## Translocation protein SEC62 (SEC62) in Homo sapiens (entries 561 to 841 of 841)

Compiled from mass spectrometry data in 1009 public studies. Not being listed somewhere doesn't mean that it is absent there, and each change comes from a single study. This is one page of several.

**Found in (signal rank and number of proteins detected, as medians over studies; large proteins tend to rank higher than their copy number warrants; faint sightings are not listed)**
- carotid atherosclerotic plaque  #2700 of 4400 (1 study)
- skeletal muscle myotubes  #2500 of 3600 (1 study)
- frontal cortex  #3100 of 5500 (2 studies, 2800 to 3400)
- RS4;11 cells  #3200 of 5800 (1 study)
- pluripotent stem cell-derived neurons  #2700 of 4100 (1 study)
- stem cell-derived islets  #2900 of 4700 (1 study)
- left atrium  #3100 of 5300 (1 study)
- colon organoids  #3700 of 7500 (1 study)
- OV81.2 cells  #3600 of 7200 (1 study)
- medulloblastoma tumor  #3900 of 8300 (1 study)
- anterior lens capsule  #3200 of 5500 (1 study)
- embryoid bodies  #3700 of 7200 (1 study)
- THP-1 macrophages (Homo sapiens with Vaccinia virus)  #3700 of 7200 (1 study)
- COR-L24 cells  #4000 of 8500 (1 study)
- right atrial appendage  #2700 of 3900 (1 study)
- luminal progenitor cells  #3400 of 5800 (1 study)
- KM12SM cells  #3600 of 6700 (1 study)
- perirhinal cortex  #3100 of 4900 (1 study)
- skin  #3200 of 5200 (3 studies, 2700 to 3600)
- bronchoalveolar lavage fluid  #3000 of 4600 (1 study)
- UT-7 cells  #3400 of 5900 (1 study)
- interventricular septum  #3300 of 5400 (1 study)
- medulloblastoma  #4000 of 7700 (2 studies, 3900 to 4100)
- choroid plexus organoids  #3600 of 6300 (1 study)
- intestinal epithelial cell monolayers  #3400 of 5500 (1 study)
- kidney tubulointerstitium  #3800 of 6800 (1 study)
- 2-cell embryo  #3600 of 6100 (1 study)
- colon goblet cells  #3800 of 6800 (1 study)
- memory T cells  #3500 of 5500 (1 study)
- jejunal enteroids  #3900 of 6700 (1 study)
- pelvis bone marrow  #3500 of 5500 (1 study)
- jejunal mucosa  #3800 of 6400 (1 study)
- D283 Med cells  #4700 of 9600 (1 study)
- MOLT-4 cells  #3400 of 5000 (1 study)
- LP-1 cells  #4400 of 8100 (1 study)
- tonsil  #3400 of 5000 (1 study)
- vertebra bone marrow  #3700 of 5400 (1 study)
- induced hepatocytes  #3800 of 5900 (1 study)
- cultured adipocytes  #3900 of 6000 (1 study)
- HEK293 Flp-In cells  #4800 of 8400 (1 study)
- dermal microvascular endothelial cells  #4200 of 6700 (2 studies, 3900 to 4600)
- germinal vesicle oocytes  #4100 of 6000 (1 study)
- NCI-H929 cells  #4900 of 8500 (1 study)
- cervical squamous cell carcinoma cells  #4300 of 6300 (1 study)
- OPM-2 cells  #5200 of 8100 (1 study)

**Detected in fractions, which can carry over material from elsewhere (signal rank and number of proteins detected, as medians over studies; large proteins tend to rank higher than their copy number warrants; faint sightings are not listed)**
- HEK293T cells, REEP5-positive ER membrane vesicles  #38 of 3700 (1 study)
- HEK293T cells, SEC61b-positive ER membrane vesicles  #59 of 1700 (1 study)
- HEK293T cells, microsomes  #240 of 6400 (1 study)
- MDA-MB-231 cells, membranes  #220 of 4300 (1 study)
- ARPE-19 cells, late endosomes  #210 of 2400 (1 study)
- adipocytes, mitochondria  #280 of 2000 (1 study)
- HEK293 cells, mitochondria  #640 of 6900 (3 studies, 390 to 930)
- HEK293T cells, gel filtration complex fractions  #310 of 1500 (1 study)
- ARPE-19 cells, early endosomes  #480 of 2600 (1 study)
- fibroblasts, mitochondria-enriched membranes  #530 of 3100 (1 study)
- glioblastoma cells, mitochondria-associated membranes  #830 of 7500 (1 study)
- Kelly cells, plasma membrane  #590 of 3400 (1 study)
- engineered vascular tissue, soluble extract  #930 of 8100 (1 study)
- HL-60 cells, nucleus  #450 of 1900 (1 study)
- induced pluripotent stem cells, mitochondria-enriched membranes  #650 of 3300 (1 study)
- brain white matter, myelin  #760 of 4600 (1 study)
- pancreatic cancer cell lines, cell surface  #690 of 3600 (1 study)
- umbilical vein endothelial cells, mitochondria  #640 of 2900 (1 study)
- MDA-MB-231 cells, nucleus  #820 of 4600 (1 study)
- K562 cells, mitochondria insoluble fraction  #630 of 2700 (1 study)
- metastatic melanoma tissue, extracellular vesicles  #1000 of 6000 (1 study)
- SH-SY5Y cells, cell surface  #650 of 2300 (1 study)
- Huh7 cells, cytoplasm  #1000 of 5700 (1 study)
- spinal cord, synaptoneurosomes  #1100 of 5500 (1 study)
- SHEP21N cells, membranes  #810 of 3200 (1 study)
- PNT2 cells, membranes  #810 of 3000 (1 study)
- retinal pigment epithelium, mitochondria-enriched fraction  #970 of 4100 (1 study)
- retina, RIPA buffer extract  #1000 of 4600 (1 study)
- N/TERT keratinocytes, cell surface  #830 of 2800 (1 study)
- Huh7 cells, nucleus  #1000 of 4200 (1 study)
- IMR-90 cells, insoluble fraction  #1400 of 7300 (1 study)
- neuroblastoma xenograft, plasma membrane  #1100 of 4400 (1 study)
- HEK293F cells, microsomes  #1000 of 3500 (1 study)
- 16HBE14o- cells, microvesicles  #1100 of 3800 (1 study)
- hippocampus, lysis buffer extract  #1100 of 4300 (1 study)
- SH-SY5Y cells, plasma membrane  #1200 of 4600 (1 study)
- engineered vascular tissue, ECM-enriched extract (guanidine)  #1600 of 7800 (1 study)
- rhabdomyosarcoma cells, membranes  #1200 of 4500 (1 study)
- IMR-5 cells, plasma membrane  #1300 of 4500 (1 study)
- HEK293T cells, extracellular vesicles  #1200 of 4200 (1 study)
- K562 cells, NP-40-soluble fraction  #1400 of 5400 (1 study)
- NBL-S cells, plasma membrane  #1400 of 4800 (1 study)
- IMR-90 cells, soluble fraction  #1700 of 7100 (1 study)
- NB-EBC1 cells, plasma membrane  #1500 of 5000 (1 study)
- cerebral cortex, microvessels  #1600 of 6100 (1 study)
- A549 cells, early endosomes (Homo sapiens with Influenza A virus)  #1800 of 7400 (1 study)
- A549 cells, late endosomes (Homo sapiens with Influenza A virus)  #2000 of 7200 (1 study)
- fibroblasts, organelles  #2000 of 6700 (1 study)

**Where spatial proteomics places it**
- endoplasmic reticulum  U2OS cells, Flp-In 293 cells, MRC-5 cells, fibroblasts, HFFF2 cells, liver, HEK293 cells, SGBS adipocytes, THP-1 cells, iNeurons, CFBE41o- cells, A549 cells

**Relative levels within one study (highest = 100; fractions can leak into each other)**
- upper aerodigestive tract cancer cell lines 100, biliary tract cancer cell lines 87, ovary cancer cell lines 85, central nervous system cancer cell lines 84, down to haematopoietic and lymphoid cancer cell lines 45
- SK-BR-3 cells 100, HCC1569 cells 75, HCC1937 cells 74, HCC70 cells 70, down to HCC1187 cells 52
- T47D cells 100, HCC38 cells 75, HCC1419 cells 70, MDA-MB-157 cells 58, down to SUM149PT cells 46
- HCC1937 cells 100, SUM185PE cells 79, MDA-MB-453 cells 55, HCC1599 cells 35, down to HCC2157 cells 25
- foreskin fibroblasts 100, embryoid bodies 57, embryonic stem cells 51
- HL-60 cells 100, MM1 cells 63, OCI-AML2 cells 58, Mono-Mac-6 cells 53, down to UT-7 cells 15
- SK-MEL-3 cells 100, SH-4 cells 89, RPMI-7951 cells 68, G-361 cells 66, down to A375 cells 29
- TT cells 100, SU.86.86 cells 82, KYSE-270 cells 64, COR-L24 cells 15
- foreskin fibroblasts 100, embryonic stem cells 28, 2102Ep cells 22
- CAL-33 cells 100, SK-N-AS cells 81, HEK293T cells 57, Jurkat cells 32
- PLC/PRF/5 cells 100, SNU-387 cells 72, PH5CH hepatocytes 60, Huh7 cells 58, down to HuH-1 cells 21
- A431 cells 100, LPS141 cells 67, BLM cells 58, SK-MEL-2 cells 52, down to Jurkat cells 25
- SW1990 cells 100, MIA PaCa-2 cells 72, PANC-1 cells 62, HPAC cells 56, down to Panc 10.05 cells 26
- PLC/PRF/5 cells 100, SNU-387 cells 72, PH5CH-LTm cells 63, PH5CH cells 59, down to HuH-1 cells 21
- astrocytes 100, GIN31 cells 69, GIN28 cells 66, GIN8 cells 49
- CaOV3 cells 100, SK-OV-3 cells 61, NIH:OVCAR-3 cells 51, KURAMOCHI cells 43, down to ES-2 cells 28
- NOMO-1 cells 100, K562 cells 47, MOLM-16 cells 38
- MCF10A cells 100, MDA-MB-231 cells 61, BT-549 cells 39
- fractions of HEK293T cells: REEP5-positive ER membrane vesicles 100, microsomes 10, whole 3
- fractions of HEK293T cells: SEC61b-positive ER membrane vesicles 100, microsomes 17, whole 7
- fractions of MDA-MB-231 cells: motile vesicles 100, blebbisomes 49, large extracellular vesicles 20, small extracellular vesicles 4

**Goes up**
- 6 Gy irradiation (48 h) vs untreated, in PBRM1 knockout cells [human 1BR3-hTERT immortalized fibroblasts]: 1.4× (n=2)
- influenza A virus infection (18 h) vs mock [human A549 cells]: 1.6× (n=3)
- LPS (24 h) vs untreated [differentiated polarized monolayers of human ARPE-19 cells]: 1.3× (n=3)
- Crohn's disease affected area vs control [ascending colon biopsies from pediatric patients]: 1.8× (n=32)
- osteogenic induction for 14 days vs growth medium (day 0), mock control cells [human ASC/TERT1 adipose-derived mesenchymal stem cells carrying an empty vector]: 1.8× (n=3)
- EBV infection (28 days) vs uninfected [primary B cells isolated from human peripheral blood and cultured]: 1.4× (n=3)
- adipogenic differentiation (14 days) vs undifferentiated [human bone marrow-derived mesenchymal stromal cells expanded in culture]: 3.4× (n=5)
- colon tumour vs non-tumour mucosa [extracellular vesicles isolated from the interstitium of human colon tissue]: 2.1× (n=10)
- cortical organoids (IDMA medium) vs undifferentiated iPSCs [10-week cortical organoids differentiated from human induced pluripotent stem cells vs human induced pluripotent stem cells (UCLiOO017-A-1 line)]: 2.5× (n=3)
- cortical organoids (BrainPhys medium) vs undifferentiated iPSCs [10-week cortical organoids differentiated from human induced pluripotent stem cells vs human induced pluripotent stem cells (UCLiOO017-A-1 line)]: 2× (n=3)
- Torin plus ATR inhibitor vs Torin alone [cultured human cells (FamC set)]: 1.5× (n=4)
- Torin plus ATR inhibitor vs Torin alone [cultured human cells (FamB set)]: 1.6× (n=4)
- 120 days of differentiation vs undifferentiated stem cells [human neocortex-derived neuroepithelial stem cell cultures]: 1.5× (n=2)
- rosiglitazone vs solvent control [adipocytes differentiated in culture from stromal vascular fraction cells of human subcutaneous adipose tissue]: 1.6× (n=7)
- Barrett's esophagus vs normal esophagus [esophageal biopsies from humans]: 2.8× (n=5)
- 5 µM FRB44 vs untreated [patient-derived GNS166 glioma stem cells cultured as adherent neural stem cell cultures]: 2.1× (n=4)
- chronic heat stress 39 °C for 4 days vs 37 °C, Hsp90α knockout [human HEK293T cells]: 1.5× (n=3)
- MG132 vs DMSO in complete medium [human HEK293T cells]: 1.7× (n=4)
- MG132 vs DMSO in cysteine-free medium [human HEK293T cells]: 1.9× (n=4)
- vaccinia virus 18 h vs 18 h mock [human HFFF-TERT fibroblasts]: 1.4× (n=3)
- RSL3 vs vehicle (DMSO) [human HT-1080 fibrosarcoma cells]: 1.4× (n=3)
- MERS-CoV infection (24 h) vs mock [human Huh7 hepatoma cells]: 1.5× (n=3)
- day 7 vs day 0 of differentiation [human imBMEP-A immortalized bone marrow erythroid progenitor cells]: 2.6× (n=8)
- ATG12 knockout vs wild type [day-12 induced neurons derived from human H9 embryonic stem cells]: 1.4× (n=3)
- ATG12 knockout vs wild type [human H9 embryonic stem cell-derived induced neurons at day 20 of differentiation]: 1.7× (n=4)
- penta ER-phagy receptor knockout vs wild type [human H9 embryonic stem cell-derived induced neurons at day 20 of differentiation]: 1.3× (n=4)
- day 5 vs day 3 of doxycycline-induced NGN3 differentiation [human NGN3-inducible iPSC-derived neurons (NGN3m line) differentiated in culture]: quantified only in Day 5 (n=3)
- day 4 of differentiation vs day 0 iPSCs [human Ff-I01 iPSCs differentiated into hepatocyte-like cells in 2D culture]: 4.2× (n=2)
- day 7 of differentiation vs day 0 iPSCs [human Ff-I01 iPSCs differentiated into hepatocyte-like cells in 2D culture]: 5× (n=3)
- day 9 of differentiation vs day 0 iPSCs [human Ff-I01 iPSCs differentiated into hepatocyte-like cells in 2D culture]: 4.5× (n=3)
- day 11 of differentiation vs day 0 iPSCs [human Ff-I01 iPSCs differentiated into hepatocyte-like cells in 2D culture]: 5.3× (n=3); this study has 3 more such comparisons
- CDS2 knockout vs control sgRNA [human K562 leukemia cells]: 1.7× (n=4)
- ATP6V1E1 knockdown vs non-targeting control [lysosomes isolated by Lyso-IP from human K562 CRISPRi cells (total lysosomal extract)]: 1.6× (n=3)
- severe alcohol-related hepatitis vs healthy liver [RIPA-insoluble protein fraction of human liver tissue]: 2.3× (n=11)
- 10 nM R1881 vs ethanol vehicle [human LNCaP cells grown in charcoal-stripped serum medium]: 1.5× (n=3)
- CL1-5 cell line vs CL1-0 cell line [membrane proteins from human lung adenocarcinoma cell lines]: 2× (n=3)
- TGF-β1 (10 days) vs untreated [human MCF10A cells]: 2.1× (n=2)
- FGF4 (24 h) vs control [human MCF-7 breast cancer cells]: 1.8× (n=3)
- STARD7 shRNA knockdown vs control shRNA [human MCF7 breast cancer cells]: 1.6× (n=3)
- vvDD-IL2 vaccinia virus infection vs mock [human PANC-1 pancreatic carcinoma cells]: 1.4× (n=4)
- JWJ-01-306 (5 days) vs DMSO [human pancreatic ductal adenocarcinoma cells]: 2× (n=3)
- sotorasib plus JWJ-01-306 vs sotorasib alone (5 days) [human pancreatic ductal adenocarcinoma cells]: 1.5× (n=3)
- day 59 duct-like organoids vs day 13 pancreatic progenitors [pancreatic cells differentiated in vitro from human embryonic stem cell line HUES8]: 1.8× (n=3)
- PC3 prostate cancer cells vs benign RWPE-1 cells, both in MEM [human PC3 prostate cancer cells vs human RWPE-1 benign prostate epithelial cells]: 1.7× (n=3)
- compound T (48 h) vs DMSO [human PC3 cells]: 1.8× (n=3)
- β-boswellic acid (50 µM, 48 h) vs untreated [human PC-3 prostate cancer cells]: 1.6× (n=3)
- FT671 vs DMSO, undifferentiated [human SH-SY5Y neuroblastoma cells]: quantified only in Undiff FT671 (n=3)
- differentiation for 10 days vs undifferentiated, wild type [human SH-SY5Y neuroblastoma cells]: 1.8× (n=3)
- imidazo-pyrazole 3e (72 h) vs DMSO (72 h) [human SK-MEL-28 melanoma cells]: 2.2× (n=2)
- chronic vs acute stimulation at day 6 [in vitro stimulated primary human T cells]: 1.7× (n=3)
- 20 nm ammonium gold nanoparticles (15 µg/mL, 24 h) vs untreated [undifferentiated human THP-1 monocytic cells]: 1.7× (n=3)
- PMA-differentiated M0 macrophages vs undifferentiated THP-1 monocytes [PMA-differentiated human THP-1 macrophages vs human THP-1 cells]: 1.8× (n=3)

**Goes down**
- SARS-CoV-2 infection (24 h) vs uninfected [human A549-ACE2 cells]: 1.4× (n=2)
- BT-549 triple-negative breast cancer cells vs non-tumorigenic MCF-10A cells [human BT-549 breast cancer cells vs human MCF-10A breast epithelial cells]: 2.5× (n=9)
- SARS-CoV-2 infection (24 h) vs mock [human Calu-3 cells]: 1.6× (n=3)
- STBD1 siRNA knockdown vs control siRNA [human clear cell renal cell carcinoma (ccRCC) cell line cells]: 1.6× (n=3)
- Torin vs DMSO [cultured human cells (FamC set)]: 1.6× (n=4)
- DTT vs untreated [human dermal fibroblasts]: 1.7× (n=3)
- neoplastic parenchyma vs histologically healthy acinar parenchyma [microdissected parenchymal regions of pancreas from pancreatic ductal adenocarcinoma patients]: 1.6× (n=9)
- BI03058451 (1 µM, 24 h) vs DMSO [human HEK293 cells]: 1.5× (n=3)
- cycloheximide (100 µg/ml, 24 h) vs DMSO [human HEK293 cells]: 1.5× (n=3)
- CC-885 (1 µM, 24 h) vs DMSO [human HEK293 cells]: 1.6× (n=3)
- doxycycline-induced wild-type AFG3L2 vs uninduced (DMSO) [human HEK cells with inducible His-tagged AFG3L2]: 1.5× (n=5)
- iPSC 201B7 vs parental dermal fibroblasts [human induced pluripotent stem cells 201B7 vs human dermal fibroblasts HDF1388 in culture]: 1.6× (n=3)
- day 3 vs day 0 of doxycycline-induced NGN3 differentiation [human NGN3-inducible iPSC-derived neurons (NGN3m line) differentiated in culture]: quantified only in Day 0 (n=3)
- chronic BRAF-inhibitor resistant vs parental, both DMSO-treated [human K029A melanoma cells]: 1.9× (n=3)
- differentiation day 2 (48 h) vs proliferating myoblasts (day -1) [immortalized human KM155C25 skeletal muscle satellite cells]: 1.3× (n=3)
- differentiation day 3 (72 h) vs proliferating myoblasts (day -1) [immortalized human KM155C25 skeletal muscle satellite cells]: 1.5× (n=3)
- differentiation day 4 (96 h) vs proliferating myoblasts (day -1) [immortalized human KM155C25 skeletal muscle satellite cells]: 1.6× (n=3)
- long-term estrogen deprivation vs parental regular medium [human MCF7 breast cancer cells]: 1.6× (n=3)
- MDA-MB-231 triple-negative breast cancer cells vs non-tumorigenic MCF-10A cells [human MDA-MB-231 breast cancer cells vs human MCF-10A breast epithelial cells]: 1.6× (n=9)
- formalin-fixed paraffin-embedded vs fresh frozen preservation [WHO grade I meningioma tumour tissue from patients]: 2× (n=8)
- baicalein vs control, both stimulated with TGF-β1 [human MRC-5 lung fibroblast cells]: 1.6× (n=3)
- pancreatoblastoma vs normal [formalin-fixed paraffin-embedded pancreas tissue from people]: 2.5× (n=9)
- pancreatic ductal adenocarcinoma vs normal [formalin-fixed paraffin-embedded pancreas tissue from people]: 2.3× (n=9)
- pancreatoblastoma vs acinar cell carcinoma [formalin-fixed paraffin-embedded pancreas tissue from people]: 2.5× (n=10)
- 5 uM brequinar (24 h) vs DMSO [human PaTu-8902 pancreatic cancer cells]: 1.7× (n=3)
- 10 µM TBBPA vs DMSO (4 days) [in vitro differentiated human SGBS adipocytes]: 1.8× (n=4)
- hypoxia vs normoxia, both at pH 7.4 [human SW1222 colorectal cancer cells]: 1.5× (n=3)
- temozolomide for 6 days vs untreated [human U251 glioblastoma cells under continuous temozolomide treatment]: 1.6× (n=5)
- DON plus prostratin vs untreated [human U937 promonocytic cells]: 1.3× (n=3)

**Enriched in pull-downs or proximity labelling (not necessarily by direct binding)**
- calnexin-HA pull-down vs untagged-cell pull-down, mock-infected [anti-HA pull-downs of ER-enriched post-mitochondrial fractions from human A549 cells]: 5.4× (n=6)
- TXNDC15-GFP pull-down vs control IP [GFP pull-downs from human cultured epithelial cells]: 6100× (n=2)
- x-alk-IAA probe with UV vs without UV [neutravidin pull-downs of clicked probe-labeled proteins from human epithelial cancer cells]: quantified only in x-alk-IAA UV (n=4)
- wild-type Sec61b pull-down vs control pull-down [Sec61b pull-downs from human HEK293 cells]: 25× (n=2)
- wild-type Sec61b pull-down with ER stress-inducing drug vs control pull-down [Sec61b pull-downs from human HEK293 cells]: 34× (n=2)
- SLC6A8 wild-type pull-down vs GFP alone [Strep-Tactin pull-downs from human HEK293 Jump-In cells expressing Strep-HA tagged bait]: 11× (n=2)
- RIPK2-miniTurbo pull-down vs GFP-miniTurbo, both DMSO [streptavidin pull-downs of miniTurbo proximity labelling in human Flp-In T-REx 293 cells]: 2.1× (n=3)
- COA1-FLAG pull-down vs parental cells without FLAG, Triton X-100 solubilisation [anti-FLAG pull-downs from human HEK293T cells]: 2.1× (n=3)
- FLAG-GABARAPL1 pull-down vs control [anti-FLAG pull-downs from human HEK293T cells]: quantified only in GABARAPL1 WT (n=2)
- YnPal probe vs palmitic acid control [NeutrAvidin pull-downs of clicked lipid-probe-labelled proteins from human HEK293T cells]: quantified only in YnPal wild type (n=2)
- ARL6IP1 homodimer (V1-ARL6IP1/V2-ARL6IP1) pull-down vs Venus control [GFP-Trap pull-downs from human HEK293T cells transiently expressing split-Venus constructs]: 2.1× (n=3)
- FAM134B BiCAP pull-down vs control vector pull-down [anti-GFP BiCAP pull-downs from human HEK293T cells co-expressing V1 and V2 constructs]: 3.1× (n=3)
- FAM134B BiCAP pull-down vs control vector pull-down, both with Torin 1 [anti-GFP BiCAP pull-downs from human HEK293T cells co-expressing V1 and V2 constructs]: 3.1× (n=3)
- SFB-FAM134B pull-down vs SFB-empty pull-down, both with non-targeting siRNA [pull-downs of SFB-tagged proteins from human HEK293T cells]: 11× (n=3)
- GPER1-APEX2 proximity labelling vs APEX2-NES control [streptavidin pull-downs of biotinylated proteins from human HEK293T cells transiently expressing APEX2 fusion proteins]: 2.7× (n=3)
- PLD3-FLAG pull-down vs untagged PLD3 control [anti-FLAG pull-downs from human HEK293T cells co-expressing PLD3 and FICD]: quantified only in PLD3-FLAG bait (n=3)
- TOMM22-FLAG pull-down vs empty vector pull-down [anti-FLAG pull-downs from mitochondria of human HEK293T cells]: 2.5× (n=4)
- ER-tag anti-HA IP vs control-tag IP [human HEK293T cells expressing EMC3-mScarlet epitope-tag constructs]: 80× (n=3)
- TurboID-TMEM120A vs TurboID-NES [streptavidin pull-downs from ER membrane fractions of human HEK293T cells treated with oleic acid]: 11× (n=3)
- WEL028 (1 µM, 48 h) probe pull-down vs DMSO vehicle, FES S700C knock-in [WEL028 probe streptavidin pull-downs from human HL-60 cells differentiated towards macrophages with PMA (16 nM, 48 h)]: quantified only in S700C WEL028 (n=3)
- GFP-TSPN6 pull-down vs GFP alone [anti-GFP pull-downs from human MCF-7 cells overexpressing GFP-tagged proteins vs anti-GFP pull-downs from human MCF-7 cells overexpressing GFP]: 48× (n=4)
- Flag-UBL3 pull-down vs Flag-UBL3 C113/114A mutant pull-down [anti-FLAG pull-downs from human MDA-MB-231 cells]: quantified only in Flag-UBL3 (n=3)
- Ac4GalNAz-labelled pull-down vs vehicle (DMSO) pull-down [streptavidin pull-downs of newly synthesized extracellular matrix proteins from human NCI-H358 lung carcinoma cell tumoroids]: quantified only in tumoroid Ac4GalNAz (n=4)
- probe 1 vs Navtemadlin alone without probe [streptavidin-enriched proteins from human SJSA-1 cells photo-crosslinked with clickable probes]: 2.7× (n=4)
- probe 2 vs Navtemadlin alone without probe [streptavidin-enriched proteins from human SJSA-1 cells photo-crosslinked with clickable probes]: 5.6× (n=4)
- OB-b3 probe (1 µM) vs null probe (20 µM) [biotin-azide Neutravidin pull-downs of photo-crosslinked probe-labelled proteins from human SJSA-1 cells]: 5.6× (n=4)
- OP-1 probe (10 µM) vs null probe (20 µM) [biotin-azide Neutravidin pull-downs of photo-crosslinked probe-labelled proteins from human SJSA-1 cells]: 4.2× (n=4)
- PP-2 probe (5 µM) vs null probe (20 µM) [biotin-azide Neutravidin pull-downs of photo-crosslinked probe-labelled proteins from human SJSA-1 cells]: 7× (n=4)
- OB-b3 probe vs parent compound OB-b alone [streptavidin-type (NeutrAvidin) enrichment of probe-labelled proteins from human SJSA-1 cells]: 6.2× (n=4)
- GFP-FAM134B pull-down vs GFP alone [anti-GFP pull-downs from human U2OS cells]: quantified only in FAM134B DMSO (n=3)

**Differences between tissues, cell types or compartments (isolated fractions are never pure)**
- embryonal carcinoma cells vs foreskin fibroblasts [Homo sapiens]: 4.3× lower (n=3)
- density fraction 4 (endo-lysosomal-enriched EVs) vs fraction 1 (plasma membrane-enriched EVs) [extracellular vesicles isolated by density gradient from postmortem brain tissue of individuals with Alzheimer's disease]: 2.9× higher (n=8)
- density fraction 7 (mitochondria-enriched EVs) vs fraction 4 (endo-lysosomal-enriched EVs) [extracellular vesicles isolated by density gradient from postmortem brain tissue of individuals with Alzheimer's disease]: 2.1× higher (n=8)
- density fraction 8 vs fraction 1 [extracellular vesicles isolated by density gradient from postmortem brain tissue of individuals with Alzheimer's disease]: 2.9× higher (n=5)
- MAIT cells vs non-MAIT CD8+ T cells [FACS-sorted T cell populations from peripheral blood of healthy adult volunteers]: quantified only in MAIT cells (n=3)
- membrane/organelle fraction vs cytosol, resting cells [Homo sapiens CD4+ T cells]: 3.4× higher (n=3)
- isolated cerebral vessels vs bulk cortical tissue [cortical brain tissue of healthy adult humans]: 2.1× higher (n=4)
- embryonic stem cells vs foreskin fibroblasts [Homo sapiens]: 3.4× lower (n=3)
- fibroblasts vs embryonic stem cells [Homo sapiens]: 1.9× higher (n=3)
- foreskin fibroblasts vs H9 embryonic stem cells [Homo sapiens]: 1.9× higher (n=3)
- foreskin fibroblasts vs HS980 embryonic stem cells [Homo sapiens]: 1.4× higher (n=3)
- microsomes vs cell lysate [human HEK293T cells expressing cleavable epitope-tagged REEP5]: 3.3× higher (n=3)
- microsomes vs cell lysate [human HEK293T cells expressing cleavable epitope-tagged SEC61b]: 2.1× higher (n=3)
- HepG2 cells vs PH5CH hepatocytes [Homo sapiens]: 1.6× lower (n=3)
- HT-29 cells vs iPSCs [Homo sapiens]: 1.3× higher (n=3)
- KURAMOCHI vs CAOV3 cells [Homo sapiens]: 2.4× lower (n=6)
- MoVes vs small EVs [extracellular vesicles from human MDA-MB-231 breast cancer cells]: 25× higher (n=3)
- nucleus vs cytosol [human neural stem cells]: 1.6× higher (n=4)
- hSYN1::dTomato+ neurons vs SOX2::EGFP+ progenitors at day 40 [Homo sapiens]: 1.5× higher (n=3)
- SCC-25 cells vs HSC-6 cells [Homo sapiens]: 2.1× higher (n=3)

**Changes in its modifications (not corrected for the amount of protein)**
- S117 phosphorylation (Q99442): activation for 18 h vs unstimulated [human Jurkat T cells]: 2.4× lower (n=3)
- S117 phosphorylation (Q99442): USP7 inhibitor (2 h) vs untreated [human retinal pigment epithelial cells]: 1.3× lower (n=3)
- S117 phosphorylation (Q99442): USP7 inhibitor (4 h) vs untreated [human retinal pigment epithelial cells]: 1.3× lower (n=2)
- S117 phosphorylation (Q99442): okadaic acid vs untreated [human retinal pigment epithelial cells]: 1.4× lower (n=3)
- S117 phosphorylation (Q99442): 4 days vs 0 min of differentiation [human pluripotent stem cells differentiating into cerebral organoids]: 1.9× higher (n=4)
- S117 phosphorylation (Q99442): 8 days vs 0 min of differentiation [human pluripotent stem cells differentiating into cerebral organoids]: 1.3× higher (n=4)
- S307 phosphorylation (Q99442): z-VAD-FMK added to carfilzomib vs carfilzomib alone [human MM.1S multiple myeloma cells]: 6× lower (n=3)
- S309 phosphorylation (Q99442): 18 nM carfilzomib (24 h) vs DMSO [human MM.1S multiple myeloma cells]: 7.6× higher (n=3)
- S309 phosphorylation (Q99442): z-VAD-FMK added to carfilzomib vs carfilzomib alone [human MM.1S multiple myeloma cells]: 5.1× lower (n=3)
- S313 phosphorylation (Q99442): 18 nM carfilzomib (24 h) vs DMSO [human MM.1S multiple myeloma cells]: 7.4× higher (n=3)
- S313 phosphorylation (Q99442): z-VAD-FMK added to carfilzomib vs carfilzomib alone [human MM.1S multiple myeloma cells]: 5× lower (n=3)
- S335 phosphorylation (Q99442): 10% serum (10 min) vs untreated [human ML-1 cells]: 75× lower (n=4)
- S335 phosphorylation (Q99442): LB-100 (4 µM, 12 h) vs untreated [human SW-480 colorectal adenocarcinoma cells]: 1.9× lower (n=4)
- S356 phosphorylation (Q99442): 10% serum (10 min) vs untreated [human cardiac myocytes (HCM) in culture]: 1.5× higher (n=4)
- T155 phosphorylation (Q99442): CT45 siRNA vs control siRNA, untreated [human 59M ovarian cancer cells]: 1.9× higher (n=4)
- T155 phosphorylation (Q99442): vvDD-IL2 vaccinia virus infection vs mock [human PANC-1 pancreatic carcinoma cells]: 1.3× lower (n=4)
- T155 phosphorylation (Q99442): LB-100 (4 µM, 12 h) vs untreated [human SW-480 colorectal adenocarcinoma cells]: 2× higher (n=4)
- T158 phosphorylation (Q99442): CT45 siRNA vs control siRNA, untreated [human 59M ovarian cancer cells]: 1.7× higher (n=4)
- T158 phosphorylation (Q99442): SARS-CoV-2 infection (24 h) vs mock [human A549-ACE2 cells]: 2.9× lower (n=3)
- T158 phosphorylation (Q99442): MRTX1257 (72 h) vs DMSO [human NCI-H358 lung cancer cells]: 1.4× higher (n=4)
- T158 phosphorylation (Q99442): activation for 18 h vs unstimulated [human Jurkat T cells]: 1.5× higher (n=3)
- T158 phosphorylation (Q99442): cisplatin for 24 h vs untreated, V5 control cells [human OVCAR5 ovarian cancer cells]: 1.9× lower (n=4)
- T158 phosphorylation (Q99442): cisplatin for 24 h vs untreated, V5-CT45 cells [human OVCAR5 ovarian cancer cells]: 1.6× lower (n=4)
- T158 phosphorylation (Q99442): USP7 inhibitor (2 h) vs untreated [human retinal pigment epithelial cells]: 1.5× lower (n=3)
- T158 phosphorylation (Q99442): USP7 inhibitor (4 h) vs untreated [human retinal pigment epithelial cells]: 1.6× lower (n=2)
- T158 phosphorylation (Q99442): okadaic acid vs untreated [human retinal pigment epithelial cells]: 1.5× lower (n=3)
- T158 phosphorylation (Q99442): 8 days vs 0 min of differentiation [human pluripotent stem cells differentiating into cerebral organoids]: 1.5× higher (n=4)
- T375 phosphorylation (Q99442): monkeypox virus infection (24 h) vs mock [human foreskin fibroblast HFF-1 cells]: 1.5× higher (n=5)
- T375 phosphorylation (Q99442): doxycycline-induced KRAS G12D vs vehicle [human iPSC-derived alveolar epithelial type 2 cells carrying doxycycline-inducible KRAS G12D]: 1.5× higher (n=4)
- T375 phosphorylation (Q99442): FGF4 (1 h) vs untreated [human MCF-7 breast cancer cells]: 2× lower (n=3)
- T375 phosphorylation (Q99442): USP7 inhibitor (2 h) vs untreated [human retinal pigment epithelial cells]: 1.4× lower (n=3)
- T375 phosphorylation (Q99442): USP7 inhibitor (4 h) vs untreated [human retinal pigment epithelial cells]: 1.8× lower (n=2)
- T375 phosphorylation (Q99442): okadaic acid vs untreated [human retinal pigment epithelial cells]: 1.6× lower (n=3)
- T375 phosphorylation (Q99442): DYRK1B-SFB overexpression (doxycycline, 36 h) vs DYRK1B control line [human RPE1 epithelial cells]: 1.4× lower (n=2)
- T375 phosphorylation (Q99442): LB-100 (4 µM, 12 h) vs untreated [human SW-480 colorectal adenocarcinoma cells]: 1.9× lower (n=4)